Sus scrofa CMAH, Cytidine monophospho-N-acetylneuraminic acid hydroxylase

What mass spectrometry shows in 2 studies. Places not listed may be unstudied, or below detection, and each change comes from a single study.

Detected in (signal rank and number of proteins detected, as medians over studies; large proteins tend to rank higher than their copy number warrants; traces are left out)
- ileum; #1200 of 3300 (1 study)
- jejunum; #1400 of 3500 (1 study)
- vocal fold; #1000 of 1600 (1 study)
- distal colon; #1700 of 3200 (1 study)